== ACOT8 (Acyl-coenzyme A thioesterase 8) in Bos taurus [A0A3Q1N6L4] ==

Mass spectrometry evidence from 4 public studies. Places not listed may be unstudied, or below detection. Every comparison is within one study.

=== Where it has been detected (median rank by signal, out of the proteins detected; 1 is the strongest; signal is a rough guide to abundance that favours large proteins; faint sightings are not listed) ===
• kidney — #1800 of 5200 (1 study)
• myoblasts — #2100 of 4800 (1 study)
• blastocyst — #1600 of 2300 (1 study)
• granulosa cells — #2400 of 4100 (1 study)